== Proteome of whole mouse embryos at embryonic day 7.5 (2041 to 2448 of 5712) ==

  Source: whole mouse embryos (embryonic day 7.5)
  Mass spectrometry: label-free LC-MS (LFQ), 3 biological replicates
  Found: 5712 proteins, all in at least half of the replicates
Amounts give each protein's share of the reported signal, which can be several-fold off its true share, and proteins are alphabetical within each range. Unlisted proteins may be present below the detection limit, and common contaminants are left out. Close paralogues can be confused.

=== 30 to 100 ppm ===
  Aaas – Aladin [P58742]
  Aatf – Protein AATF [Q9JKX4]
  Abcb7 – Iron-sulfur clusters transporter ABCB7, mitochondrial [Q61102]
  Abcf3 – ATP-binding cassette sub-family F member 3 [Q8K268]
  Abr – Active breakpoint cluster region-related protein [Q5SSL4]
  Acsl4 – Long-chain-fatty-acid--CoA ligase 4 [Q9QUJ7]
  Actr1b – Beta-centractin [Q8R5C5]
  Acy1 – Aminoacylase-1 [Q99JW2]
  Add1 – Alpha-adducin [Q9QYC0]
  Add3 – Gamma-adducin [Q9QYB5]
  Adi1 – Acireductone dioxygenase [Q99JT9]
  Aip – AH receptor-interacting protein [O08915]
  Ak4 – Adenylate kinase 4, mitochondrial [Q9WUR9]
  Ampd2 – AMP deaminase 2 [Q9DBT5]
  Anapc4 – Anaphase-promoting complex subunit 4 [Q91W96]
  Anapc5 – Anaphase-promoting complex subunit 5 [Q3THU3]
  Ank3 – Ankyrin-3 [G5E8K5]
  Ankfy1 – Rabankyrin-5 [Q810B6]
  Anxa11 – Annexin A11 [P97384]
  Anxa4 – Annexin A4 [P97429]
  Ap1m2 – AP-1 complex subunit mu-2 [A0A0R4J1L4]
  Apeh – Acylamino-acid-releasing enzyme [Q8R146]
  Apool – MICOS complex subunit Mic27 [Q78IK4]
  Arf5 – ADP-ribosylation factor 5 [P84084]
  Arf6 – ADP-ribosylation factor 6 [P62331]
  Arhgap35 – Rho GTPase-activating protein 35 [Q91YM2]
  Arhgef1 – Rho guanine nucleotide exchange factor 1 [Q61210]
  Arid2 – AT-rich interactive domain-containing protein 2 [E9Q7E2]
  Arih1 – E3 ubiquitin-protein ligase ARIH1 [Q9Z1K5]
  Arl6ip1 – ADP-ribosylation factor-like protein 6-interacting protein 1 [Q9JKW0]
  Arl8b – ADP-ribosylation factor-like protein 8B [Q9CQW2]
  Armc6 – Armadillo repeat-containing protein 6 [Q8BNU0]
  Armc8 – Armadillo repeat-containing protein 8 [Q9DBR3]
  Arpp19 – cAMP-regulated phosphoprotein 19 [P56212]
  Asph – Aspartyl/asparaginyl beta-hydroxylase [Q8BSY0]
  Atad2 – ATPase family AAA domain-containing protein 2 [Q8CDM1]
  Atg3 – Ubiquitin-like-conjugating enzyme ATG3 [Q9CPX6]
  Atm – Serine-protein kinase ATM [Q62388]
  Atp6v0a1 – V-type proton ATPase 116 kDa subunit a 1 [Q9Z1G4]
  Bag2 – BAG family molecular chaperone regulator 2 [Q91YN9]
  Baz2a – Bromodomain adjacent to zinc finger domain protein 2A [Q91YE5]
  Bcam – Basal cell adhesion molecule [Q9R069]
  Bckdha – 2-oxoisovalerate dehydrogenase subunit alpha, mitochondrial [P50136]
  Blm – RecQ-like DNA helicase BLM [O88700]
  Bod1l – Biorientation of chromosomes in cell division protein 1-like 1 [E9Q6J5]
  Brd2 – Bromodomain-containing protein 2 [Q7JJ13]
  Brix1 – Ribosome biogenesis protein BRX1 homolog [Q9DCA5]
  Btf3l4 – Transcription factor BTF3 homolog 4 [Q9CQH7]
  Camsap3 – Calmodulin-regulated spectrin-associated protein 3 [Q80VC9]
  Cbx1 – Chromobox protein homolog 1 [P83917]
  Ccdc22 – Coiled-coil domain-containing protein 22 [Q9JIG7]
  Ccdc47 – PAT complex subunit CCDC47 [Q9D024]
  Ccdc6 – Coiled-coil domain-containing protein 6 [D3YZP9]
  Ccdc93 – Coiled-coil domain-containing protein 93 [Q7TQK5]
  Ccnh – Cyclin-H [Q61458]
  Cd151 – CD151 antigen [O35566]
  Cdc34 – Ubiquitin-conjugating enzyme E2 R1 [Q8CFI2]
  Cdc40 – Pre-mRNA-processing factor 17 [Q9DC48]
  Cdc42bpb – Serine/threonine-protein kinase MRCK beta [Q7TT50]
  Cdca8 – Borealin [Q8BHX3]
  Cdk9 – Cyclin-dependent kinase 9 [Q99J95]
  Cenpe – Centromere-associated protein E [Q6RT24]
  Cfl2 – Cofilin-2 [P45591]
  Cggbp1 – CGG triplet repeat-binding protein 1 [Q8BHG9]
  Chaf1a – Chromatin assembly factor 1 subunit A [Q9QWF0]
  Champ1 – Chromosome alignment-maintaining phosphoprotein 1 [Q8K327]
  Chek1 – Serine/threonine-protein kinase Chk1 [O35280]
  Cnot10 – CCR4-NOT transcription complex subunit 10 [Q8BH15]
  Cnot2 – CCR4-NOT transcription complex subunit 2 [Q8C5L3]
  Colgalt1 – Procollagen galactosyltransferase 1 [Q8K297]
  Cox7c – Cytochrome c oxidase subunit 7C, mitochondrial [P17665]
  Cpne3 – Copine-3 [Q8BT60]
  Cpsf7 – Cleavage and polyadenylation specificity factor subunit 7 [Q8BTV2]
  Crlf3 – Cytokine receptor-like factor 3 [Q9Z2L7]
  Crocc – Rootletin [Q8CJ40]
  Crot – Peroxisomal carnitine O-octanoyltransferase [Q9DC50]
  Csk – Tyrosine-protein kinase CSK [P41241]
  Csnk1d – Casein kinase I isoform delta [Q9DC28]
  Cstf2t – Cleavage stimulation factor subunit 2 tau variant [Q8C7E9]
  Ctbp1 – C-terminal-binding protein 1 [A0A0J9YU62]
  Ctcf – Transcriptional repressor CTCF [Q61164]
  Ctps2 – CTP synthase 2 [P70303]
  Cwc22 – Pre-mRNA-splicing factor CWC22 homolog [Q8C5N3]
  Cyp51a1 – Lanosterol 14-alpha demethylase [Q8K0C4]
  Cyrib – CYFIP-related Rac1 interactor B [Q921M7]
  Dars2 – Aspartate--tRNA ligase, mitochondrial [Q8BIP0]
  Dbp – D site-binding protein [Q60925]
  Dcaf7 – DDB1- and CUL4-associated factor 7 [P61963]
  Dcaf8 – DDB1- and CUL4-associated factor 8 [Q8N7N5]
  Dctn4 – Dynactin subunit 4 [Q8CBY8]
  Ddx10 – Probable ATP-dependent RNA helicase DDX10 [Q80Y44]
  Ddx41 – Probable ATP-dependent RNA helicase DDX41 [Q91VN6]
  Ddx49 – Probable ATP-dependent RNA helicase DDX49 [Q4FZF3]
  Ddx51 – ATP-dependent RNA helicase DDX51 [Q6P9R1]
  Ddx52 – Probable ATP-dependent RNA helicase DDX52 [Q8K301]
  Dhodh – Dihydroorotate dehydrogenase (quinone), mitochondrial [O35435]
  Dhrs1 – Dehydrogenase/reductase SDR family member 1 [Q99L04]
  Dip2b – Disco-interacting protein 2 homolog B [Q3UH60]
  Dnaja3 – DnaJ homolog subfamily A member 3, mitochondrial [Q99M87]
  Dnajc3 – DnaJ homolog subfamily C member 3 [Q91YW3]
  Dohh – Deoxyhypusine hydroxylase [Q99LN9]
  Dpysl3 – Dihydropyrimidinase-related protein 3 [Q62188]
  Dst – Dystonin [Q91ZU6]
  Eci1 – Enoyl-CoA delta isomerase 1, mitochondrial [P42125]
  Eed – Polycomb protein EED [Q921E6]
  Eefsec – Selenocysteine-specific elongation factor [Q9JHW4]
  Ehmt2 – Histone-lysine N-methyltransferase EHMT2 [Q9Z148]
  Emc8 – ER membrane protein complex subunit 8 [O70378]
  Emsy – BRCA2-interacting transcriptional repressor EMSY [Q8BMB0]
  Eno3 – Beta-enolase [P21550]
  Ep300 – Histone acetyltransferase p300 [B2RWS6]
  Epcam – Epithelial cell adhesion molecule [Q99JW5]
  Ephb3 – Ephrin type-B receptor 3 [P54754]
  Ermp1 – Endoplasmic reticulum metallopeptidase 1 [Q3UVK0]
  Espl1 – Separin [P60330]
  Exosc3 – Exosome complex component RRP40 [A0A1S6GWI6]
  Exosc7 – Exosome complex exonuclease RRP42 [Q9D0M0]
  Faf2 – FAS-associated factor 2 [Q3TDN2]
  Fam114a2 – Protein FAM114A2 [Q8VE88]
  FAM120A – Constitutive coactivator of PPAR-gamma-like protein 1 [Q6A0A9]
  Fanci – Fanconi anemia group I protein homolog [Q8K368]
  Fkbp9 – Peptidyl-prolyl cis-trans isomerase FKBP9 [Q9Z247]
  Fmr1 – Fragile X messenger ribonucleoprotein 1 [P35922]
  Fto – Alpha-ketoglutarate-dependent dioxygenase FTO [Q8BGW1]
  Gak – Cyclin-G-associated kinase [Q99KY4]
  Gatd3 – Glutamine amidotransferase-like class 1 domain-containing protein 3, mitochondrial [Q9D172]
  Gins4 – DNA replication complex GINS protein SLD5 [Q99LZ3]
  Glmn – Glomulin [Q8BZM1]
  Glrx – Glutaredoxin-1 [Q9QUH0]
  Glrx5 – Glutaredoxin-related protein 5, mitochondrial [Q80Y14]
  Gmppb – Mannose-1-phosphate guanylyltransferase catalytic subunit beta [Q8BTZ7]
  Gnas – Guanine nucleotide-binding protein G(s) subunit alpha isoforms short [P63094]
  Gnl1 – Guanine nucleotide-binding protein-like 1 [P36916]
  Gns – N-acetylglucosamine-6-sulfatase [Q8BFR4]
  Golm1 – Golgi membrane protein 1 [Q91XA2]
  Golt1b – Vesicle transport protein GOT1B [Q9CR60]
  Gorasp2 – Golgi reassembly-stacking protein 2 [Q99JX3]
  Gpc4 – Glypican-4 [P51655]
  Greb1l – GREB1-like protein [B9EJV3]
  Gtf2f1 – General transcription factor IIF subunit 1 [Q3THK3]
  Gtf3c3 – General transcription factor IIIC, polypeptide 3 [Q3TMP1]
  Gtf3c4 – General transcription factor 3C polypeptide 4 [Q8BMQ2]
  Gtf3c5 – General transcription factor 3C polypeptide 5 [Q8R2T8]
  Hdgfl2 – Hepatoma-derived growth factor-related protein 2 [Q3UMU9]
  Helz – Probable helicase with zinc finger domain [Q6DFV5]
  Hgh1 – Protein HGH1 homolog [Q8C3I8]
  Hgs – Hepatocyte growth factor-regulated tyrosine kinase substrate [Q99LI8]
  Hmgn2 – Non-histone chromosomal protein HMG-17 [P09602]
  Hp1bp3 – Heterochromatin protein 1-binding protein 3 [Q3TEA8]
  Hpf1 – Histone PARylation factor 1 [Q8CFE2]
  Hypk – Huntingtin-interacting protein K [Q9CR41]
  Imp3 – U3 small nucleolar ribonucleoprotein protein IMP3 [Q921Y2]
  Inppl1 – Phosphatidylinositol 3,4,5-trisphosphate 5-phosphatase 2 [Q6P549]
  Ints10 – Integrator complex subunit 10 [Q8K2A7]
  Ints11 – Integrator complex subunit 11 [Q9CWS4]
  IntS13 – Integrator complex subunit 13 [Q8QZV7]
  Ints6 – Integrator complex subunit 6 [Q6PCM2]
  Isg20l2 – Interferon-stimulated 20 kDa exonuclease-like 2 [Q3U1G5]
  Isy1 – Pre-mRNA-splicing factor ISY1 homolog [Q69ZQ2]
  Itga5 – Integrin alpha-5 [P11688]
  Itga6 – Integrin alpha-6 [Q61739]
  Kif13b – Kinesin-like protein [E9Q4K7]
  Knop1 – Lysine-rich nucleolar protein 1 [Q9Z2Q2]
  Kpna6 – Importin subunit alpha-7 [O35345]
  Kras – GTPase KRas [P32883]
  Lamp2 – Lysosome-associated membrane glycoprotein 2 [P17047]
  Larp4b – La-related protein 4B [Q6A0A2]
  Leo1 – RNA polymerase-associated protein LEO1 [Q5XJE5]
  Lima1 – LIM domain and actin-binding protein 1 [Q9ERG0]
  Lsm12 – Protein LSM12 [Q9D0R8]
  Lsm8 – U6 snRNA-associated Sm-like protein LSm8 [Q6ZWM4]
  Ltn1 – E3 ubiquitin-protein ligase listerin [Q6A009]
  Ltv1 – Protein LTV1 homolog [Q6NSQ7]
  Man2a1 – Alpha-mannosidase 2 [P27046]
  Maoa – Amine oxidase [flavin-containing] A [Q64133]
  Mark2 – Serine/threonine-protein kinase MARK2 [Q05512]
  Mccc1 – Methylcrotonoyl-CoA carboxylase subunit alpha, mitochondrial [Q99MR8]
  Mccc2 – Methylcrotonoyl-CoA carboxylase beta chain, mitochondrial [Q3ULD5]
  Mdc1 – Mediator of DNA damage checkpoint protein 1 [Q5PSV9]
  Mdk – Midkine [P12025]
  Med17 – Mediator of RNA polymerase II transcription subunit 17 [Q8VCD5]
  Med23 – Mediator of RNA polymerase II transcription subunit 23 [Q80YQ2]
  Memo1 – Protein MEMO1 [Q91VH6]
  mKIAA0687 – non-specific serine/threonine protein kinase [Q6ZQ68]
  Mmut – Methylmalonyl-CoA mutase, mitochondrial [P16332]
  Mnat1 – CDK-activating kinase assembly factor MAT1 [P51949]
  Mon2 – Protein MON2 homolog [Q80TL7]
  Morc3 – MORC family CW-type zinc finger protein 3 [F7BJB9]
  Mov10 – Putative helicase MOV-10 [P23249]
  Mpi – Mannose-6-phosphate isomerase [Q924M7]
  Mpst – 3-mercaptopyruvate sulfurtransferase [Q99J99]
  Mre11 – Double-strand break repair protein MRE11 [Q61216]
  Mri1 – Methylthioribose-1-phosphate isomerase [Q9CQT1]
  Mrpl11 – Large ribosomal subunit protein uL11m [Q9CQF0]
  Mrpl15 – Large ribosomal subunit protein uL15m [Q9CPR5]
  Mrpl21 – Large ribosomal subunit protein bL21m [Q9D1N9]
  Mrpl37 – Large ribosomal subunit protein mL37 [Q921S7]
  Mrpl39 – Large ribosomal subunit protein mL39 [Q9JKF7]
  Mrpl49 – Large ribosomal subunit protein mL49 [Q9CQ40]
  Mrpl9 – Large ribosomal subunit protein bL9m [Q99N94]
  Mrps9 – Small ribosomal subunit protein uS9m [Q9D7N3]
  Mthfd2 – Bifunctional methylenetetrahydrofolate dehydrogenase/cyclohydrolase, mitochondrial [P18155]
  Mtx1 – Metaxin-1 [P47802]
  Mydgf – Myeloid-derived growth factor [Q9CPT4]
  Myl3 – Myosin light chain 3 [P09542]
  Myo5a – Unconventional myosin-Va [Q99104]
  Myo7a – Unconventional myosin-VIIa [P97479]
  Naa35 – N-alpha-acetyltransferase 35, NatC auxiliary subunit [Q6PHQ8]
  Nadk2 – NAD kinase 2, mitochondrial [Q8C5H8]
  Ncbp2 – Nuclear cap-binding protein subunit 2 [Q9CQ49]
  Ncbp3 – Nuclear cap-binding protein subunit 3 [Q8BZR9]
  Ncln – BOS complex subunit NCLN [Q8VCM8]
  Ncoa5 – Nuclear receptor coactivator 5 [Q91W39]
  Ncstn – Nicastrin [P57716]
  Ndc1 – Nucleoporin NDC1 [Q8VCB1]
  Ndc80 – Kinetochore protein NDC80 homolog [Q9D0F1]
  Ndufa6 – NADH dehydrogenase [ubiquinone] 1 alpha subcomplex subunit 6 [Q9CQZ5]
  Ndufa7 – NADH dehydrogenase [ubiquinone] 1 alpha subcomplex subunit 7 [Q9Z1P6]
  Ndufa8 – NADH dehydrogenase [ubiquinone] 1 alpha subcomplex subunit 8 [Q9DCJ5]
  Ndufab1 – Acyl carrier protein, mitochondrial [Q9CR21]
  Ndufb4 – NADH dehydrogenase [ubiquinone] 1 beta subcomplex subunit 4 [Q9CQC7]
  Ndufs6 – NADH dehydrogenase [ubiquinone] iron-sulfur protein 6, mitochondrial [P52503]
  Nek9 – Serine/threonine-protein kinase Nek9 [Q8K1R7]
  Nelfb – Negative elongation factor B [Q8C4Y3]
  Nelfcd – Negative elongation factor D [Q922L6]
  Nhp2 – H/ACA ribonucleoprotein complex subunit 2 [Q9CRB2]
  Nif3l1 – NIF3-like protein 1 [Q9EQ80]
  Nit2 – Omega-amidase NIT2 [Q9JHW2]
  Nnt – NAD(P) transhydrogenase, mitochondrial [Q61941]
  Noc4l – Nucleolar complex protein 4 homolog [Q8BHY2]
  Nol8 – Nucleolar protein 8 [Q3UHX0]
  Nop53 – Ribosome biogenesis protein NOP53 [Q8BK35]
  Nsa2 – Ribosome biogenesis protein NSA2 homolog [Q9CR47]
  Nsd1 – Histone-lysine N-methyltransferase, H3 lysine-36 specific [O88491]
  Nup58 – Nucleoporin p58/p45 [Q8R332]
  Oard1 – ADP-ribose glycohydrolase OARD1 [Q8R5F3]
  Orc1 – Origin recognition complex subunit 1 [Q9Z1N2]
  Orc5 – Origin recognition complex subunit 5 [Q9WUV0]
  Oxct1 – Succinyl-CoA:3-ketoacid coenzyme A transferase 1, mitochondrial [Q9D0K2]
  Paip1 – Polyadenylate-binding protein-interacting protein 1 [F6Y616]
  Pak1 – Serine/threonine-protein kinase PAK 1 [O88643]
  Pals2 – Protein PALS2 [Q9JLB0]
  Parn – Poly(A)-specific ribonuclease PARN [Q8VDG3]
  Pcid2 – PCI domain-containing protein 2 [Q8BFV2]
  Pdcd10 – Programmed cell death protein 10 [Q8VE70]
  Pdcd4 – Programmed cell death protein 4 [Q61823]
  Peg10 – Retrotransposon-derived protein PEG10 [Q7TN75]
  Peg3 – Paternally-expressed gene 3 protein [Q3URU2]
  Pex19 – Peroxisomal biogenesis factor 19 [Q8VCI5]
  Pfkm – ATP-dependent 6-phosphofructokinase, muscle type [P47857]
  Pgam5 – Serine/threonine-protein phosphatase PGAM5, mitochondrial [B7ZNW0]
  Pgrmc2 – Membrane-associated progesterone receptor component 2 [Q80UU9]
  Phip – PH-interacting protein [Q8VDD9]
  Pigs – GPI-anchor transamidase component PIGS [Q6PD26]
  Plcb3 – 1-phosphatidylinositol 4,5-bisphosphate phosphodiesterase beta-3 [P51432]
  Plekha5 – Pleckstrin homology domain containing, family A member 5 [E9Q6H8]
  Plod2 – Procollagen-lysine,2-oxoglutarate 5-dioxygenase 2 [Q9R0B9]
  Plod3 – Multifunctional procollagen lysine hydroxylase and glycosyltransferase LH3 [Q9R0E1]
  Poglut2 – Protein O-glucosyltransferase 2 [Q9JHP7]
  Pold3 – DNA polymerase delta subunit 3 [Q9EQ28]
  Polr1d – DNA-directed RNA polymerases I and III subunit RPAC2 [P97304]
  Polr1e – DNA-directed RNA polymerase I subunit RPA49 [Q8K202]
  Polr1g – DNA-directed RNA polymerase I subunit RPA34 [Q76KJ5]
  Polr2c – DNA-directed RNA polymerase II subunit RPB3 [P97760]
  Polr2g – DNA-directed RNA polymerase II subunit RPB7 [P62488]
  Polr3b – DNA-directed RNA polymerase III subunit RPC2 [P59470]
  Pou5f1 – POU domain, class 5, transcription factor 1 [P20263]
  Ppil2 – RING-type E3 ubiquitin-protein ligase PPIL2 [Q9D787]
  Ppp1r10 – Serine/threonine-protein phosphatase 1 regulatory subunit 10 [Q80W00]
  Ppp1r8 – Nuclear inhibitor of protein phosphatase 1 [Q8R3G1]
  Ppp3cb – Serine/threonine-protein phosphatase 2B catalytic subunit beta isoform [P48453]
  Prkdc – DNA-dependent protein kinase catalytic subunit [P97313]
  Prkra – Interferon-inducible double-stranded RNA-dependent protein kinase activator A [Q9WTX2]
  Prmt3 – Protein arginine N-methyltransferase 3 [Q922H1]
  Prps2 – Ribose-phosphate pyrophosphokinase 2 [Q9CS42]
  Prtg – Protogenin [Q2EY15]
  Prune1 – Exopolyphosphatase PRUNE1 [Q8BIW1]
  Ptbp3 – Polypyrimidine tract-binding protein 3 [Q8BHD7]
  Ptgis – Prostacyclin synthase [O35074]
  Ptp4a2 – Protein tyrosine phosphatase type IVA 2 [O70274]
  Ptpn6 – Tyrosine-protein phosphatase non-receptor type 6 [P29351]
  Ptprf – Receptor-type tyrosine-protein phosphatase F [A2A8L5]
  Pus1 – Pseudouridylate synthase 1 homolog [Q9WU56]
  Pwp1 – Periodic tryptophan protein 1 homolog [Q99LL5]
  Pxn – Paxillin [Q8VI36]
  Qser1 – Glutamine and serine-rich protein 1 [A0A338P6K9]
  Qtrt1 – Queuine tRNA-ribosyltransferase catalytic subunit 1 [Q9JMA2]
  Rab11fip1 – Rab11 family-interacting protein 1 [Q9D620]
  Rab3gap2 – Rab3 GTPase-activating protein non-catalytic subunit [Q8BMG7]
  Rab4a – Ras-related protein Rab-4A [P56371]
  Rab5a – Ras-related protein Rab-5A [Q9CQD1]
  Rabep1 – Rab GTPase-binding effector protein 1 [O35551]
  Rabgap1 – Rab GTPase-activating protein 1 [A2AWA9]
  Ranbp9 – Ran-binding protein 9 [P69566]
  Rap1b – Ras-related protein Rap-1b [Q99JI6]
  Rbbp5 – Retinoblastoma-binding protein 5 [Q8BX09]
  Rbbp6 – E3 ubiquitin-protein ligase RBBP6 [P97868]
  Rbm15 – RNA-binding protein 15 [Q0VBL3]
  Rbm27 – RNA-binding protein 27 [Q5SFM8]
  Rbm34 – RNA-binding protein 34 [Q8C5L7]
  Rbm4 – RNA-binding protein 4 [Q8C7Q4]
  Rbm5 – RNA-binding protein 5 [Q91YE7]
  Rbpj – Recombining binding protein suppressor of hairless [P31266]
  Rbpms2 – RNA-binding protein with multiple splicing 2 [Q8VC52]
  Rcn1 – Reticulocalbin-1 [Q05186]
  Rcor2 – REST corepressor 2 [Q8C796]
  Rhpn2 – Rhophilin-2 [Q8BWR8]
  Rida – 2-iminobutanoate/2-iminopropanoate deaminase [P52760]
  Rnf40 – E3 ubiquitin-protein ligase BRE1B [Q3U319]
  RO60 – RNA-binding protein Ro60 [O08848]
  Rock1 – Rho-associated protein kinase 1 [P70335]
  Rock2 – Rho-associated protein kinase [F8VPK5]
  Rpap1 – RNA polymerase II-associated protein 1 [Q80TE0]
  Rpe – Ribulose-phosphate 3-epimerase [Q8VEE0]
  Rprd2 – Regulation of nuclear pre-mRNA domain-containing protein 2 [Q6NXI6]
  Rsu1 – Ras suppressor protein 1 [Q01730]
  Rtn3 – Reticulon-3 [Q9ES97]
  Sbno1 – Protein strawberry notch homolog 1 [Q689Z5]
  Scaf11 – SR-related CTD-associated factor 11 [E9PZM7]
  Sccpdh – Saccharopine dehydrogenase-like oxidoreductase [Q8R127]
  Scyl2 – SCY1-like protein 2 [Q8CFE4]
  Sde2 – Splicing regulator SDE2 [Q8K1J5]
  Sec16a – Protein transport protein Sec16A [E9QAT4]
  Sec24a – Protein transport protein Sec24A [Q3U2P1]
  Sec62 – Translocation protein SEC62 [Q8BU14]
  Senp3 – Sentrin-specific protease 3 [Q9EP97]
  Serpina1b – Serpina1a protein [Q3KQQ4]
  Setdb1 – Histone-lysine N-methyltransferase SETDB1 [O88974]
  Sf3b4 – Splicing factor 3B subunit 4 [Q8QZY9]
  Sf3b5 – Splicing factor 3B subunit 5 [Q923D4]
  Sf3b6 – Splicing factor 3B subunit 6 [P59708]
  Skt – Sickle tail protein [A2AQ25]
  Slc25a1 – Tricarboxylate transport protein, mitochondrial [Q8JZU2]
  Slc25a10 – Mitochondrial dicarboxylate carrier [Q9QZD8]
  Slirp – SRA stem-loop-interacting RNA-binding protein, mitochondrial [Q9D8T7]
  Smarcal1 – SWI/SNF-related matrix-associated actin-dependent regulator of chromatin subfamily A-like protein 1 [Q8BJL0]
  Soat1 – Sterol O-acyltransferase 1 [Q61263]
  Spc24 – Kinetochore protein Spc24 [Q9D083]
  Spcs1 – Signal peptidase complex subunit 1 [Q9D958]
  Spcs2 – Signal peptidase complex subunit 2 [Q9CYN2]
  Sptbn2 – Spectrin beta chain [Q68FG2]
  Src – Proto-oncogene tyrosine-protein kinase Src [P05480]
  Srp14 – Signal recognition particle 14 kDa protein [P16254]
  Stx7 – Syntaxin-7 [O70439]
  Stxbp2 – Syntaxin-binding protein 2 [Q64324]
  Supt4h1b/Supt4h1a – Transcription elongation factor SPT4-B [Q9Z199]
  Tamm41 – Phosphatidate cytidylyltransferase, mitochondrial [Q3TUH1]
  Tarbp2 – RISC-loading complex subunit TARBP2 [P97473]
  Tbc1d17 – TBC1 domain family member 17 [Q8BYH7]
  Tbrg4 – FAST kinase domain-containing protein 4 [Q91YM4]
  Tfip11 – Tuftelin-interacting protein 11 [Q9ERA6]
  Thoc3 – THO complex subunit 3 [Q8VE80]
  Thoc5 – THO complex subunit 5 homolog [Q8BKT7]
  Thyn1 – Thymocyte nuclear protein 1 [Q91YJ3]
  Timm23 – Mitochondrial import inner membrane translocase subunit Tim23 [Q9WTQ8]
  Timm9 – Mitochondrial import inner membrane translocase subunit Tim9 [Q9WV98]
  Tiprl – TIP41-like protein [Q8BH58]
  Tm9sf3 – Transmembrane 9 superfamily member 3 [Q9ET30]
  Tmem165 – Putative divalent cation/proton antiporter TMEM165 [P52875]
  Tmem209 – Transmembrane protein 209 [Q8BRG8]
  Tmem33 – Transmembrane protein 33 [Q9CR67]
  Tmx1 – Thioredoxin-related transmembrane protein 1 [Q8VBT0]
  Tnks1bp1 – 182 kDa tankyrase-1-binding protein [P58871]
  Top3b – DNA topoisomerase 3-beta-1 [Q9Z321]
  Topbp1 – DNA topoisomerase 2-binding protein 1 [Q6ZQF0]
  Trim24 – Transcription intermediary factor 1-alpha [Q64127]
  Trim25 – E3 ubiquitin/ISG15 ligase TRIM25 [Q3U3X7]
  Trip10 – Cdc42-interacting protein 4 [Q8CJ53]
  Trir – Telomerase RNA component interacting RNase [Q9D735]
  Trmt1 – tRNA (guanine(26)-N(2))-dimethyltransferase [Q3TX08]
  Trmt6 – tRNA (adenine(58)-N(1))-methyltransferase non-catalytic subunit TRM6 [Q8CE96]
  Tsfm – Elongation factor Ts, mitochondrial [Q9CZR8]
  Ttf2 – Transcription termination factor 2 [Q5NC05]
  Ttk – Dual specificity protein kinase TTK [P35761]
  Tuba4a – Tubulin alpha-4A chain [P68368]
  Tut1 – Speckle targeted PIP5K1A-regulated poly(A) polymerase [Q8R3F9]
  Twf2 – Twinfilin-2 [Q9Z0P5]
  Ube2v1 – Ubiquitin-conjugating enzyme E2 variant 1 [Q9CZY3]
  Ube3c – Ubiquitin-protein ligase E3C [Q80U95]
  Ufd1 – Ubiquitin recognition factor in ER-associated degradation protein 1 [P70362]
  Ufm1 – Ubiquitin-fold modifier 1 [P61961]
  Uqcr10 – Cytochrome b-c1 complex subunit 9 [Q8R1I1]
  Uqcrq – Cytochrome b-c1 complex subunit 8 [Q9CQ69]
  Usp24 – Ubiquitin carboxyl-terminal hydrolase 24 [B1AY13]
  Usp28 – Ubiquitin carboxyl-terminal hydrolase 28 [Q5I043]
  Usp38 – Ubiquitin carboxyl-terminal hydrolase 38 [Q8BW70]
  Utf1 – Undifferentiated embryonic cell transcription factor 1 [Q6J1H4]
  Utp14b – U3 small nucleolar RNA-associated protein 14 homolog B [Q6EJB6]
  Utp4 – U3 small nucleolar RNA-associated protein 4 homolog [Q8R2N2]
  Utrn – Utrophin [E9Q6R7]
  Vamp3 – Vesicle-associated membrane protein 3 [P63024]
  Vasp – Vasodilator-stimulated phosphoprotein [P70460]
  Vps35l – VPS35 endosomal protein-sorting factor-like [Q8BWQ6]
  Vps36 – Vacuolar protein-sorting-associated protein 36 [Q91XD6]
  Vrtn – Vertnin [Q3SYK4]
  Wdr11 – WD repeat-containing protein 11 [Q8K1X1]
  Wdr33 – pre-mRNA 3' end processing protein WDR33 [Q8K4P0]
  Wdr4 – tRNA (guanine-N(7)-)-methyltransferase non-catalytic subunit WDR4 [Q9EP82]
  Wdr48 – WD repeat-containing protein 48 [Q8BH57]
  Wdr6 – tRNA (34-2'-O)-methyltransferase regulator WDR6 [Q99ME2]
  Wipi2 – WD repeat domain phosphoinositide-interacting protein 2 [Q80W47]
  Wtap – Pre-mRNA-splicing regulator WTAP [Q9ER69]
  Ythdc1 – YTH domain-containing protein 1 [E9Q5K9]
  Zc3h14 – Zinc finger CCCH domain-containing protein 14 [Q8BJ05]
  Zc3h4 – Zinc finger CCCH domain-containing protein 4 [Q6ZPZ3]
  Zcchc8 – Zinc finger CCHC domain-containing protein 8 [Q9CYA6]
  Znf462 – Zinc finger protein 462 [B1AWL2]
  Zscan21 – Zinc finger and SCAN domain-containing protein 21 [Q07231]